**rdo, GH07373p in Drosophila melanogaster**

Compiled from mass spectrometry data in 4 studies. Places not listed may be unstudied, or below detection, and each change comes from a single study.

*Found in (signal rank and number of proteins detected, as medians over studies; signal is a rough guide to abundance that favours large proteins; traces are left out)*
- head | rank 2200 of 5800 (2 studies, 2100 to 2300)
- testis | rank 3400 of 5700 (1 study)
- prepupa | rank 4300 of 6900 (1 study)